# Phosphatidylcholine species in mock-infected, serum-starved MRC-5 lung fibroblasts

MRC-5, a human fetal lung fibroblast strain widely used to grow cytomegalovirus, was grown to confluence, serum-starved and mock-infected, then harvested at 72 hours alongside infected cultures. Phosphatidylcholine (PC) species were measured by reverse-phase LC-MS/MS and are named by total tail carbons and double bonds.

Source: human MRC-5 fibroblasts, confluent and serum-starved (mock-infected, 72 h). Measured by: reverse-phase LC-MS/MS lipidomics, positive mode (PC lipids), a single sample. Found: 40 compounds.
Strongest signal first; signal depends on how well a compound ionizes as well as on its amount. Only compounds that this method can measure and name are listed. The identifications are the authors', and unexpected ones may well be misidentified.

PC 34:1; PC 32:1; PC 34:2; PC 36:2; PC 36:1; PC 32:2; PC 32:0; PC 30:0; PC 36:3; PC 34:3.
PC 36:4; PC 38:5; PC 38:3; PC 38:4; PC 36:5; PC 34:0; PC 38:6; PC 34:4; PC 40:7; PC 40:5.
PC 40:4; PC 28:1; PC 40:3; PC 38:1; PC 40:2; PC 42:5; PC 42:4; PC 42:6; PC 42:3; PC 42:2.
PC 44:5; PC 42:1; PC 44:6; PC 44:2; PC 44:1; PC 46:5; PC 46:4; PC 48:6; PC 46:3; PC 48:5.

PC 34:1 and PC 32:1 give the strongest and nearly equal signal, followed by PC 34:2 and PC 36:2. Very long chain species (44 to 48 carbons) appear only at trace levels.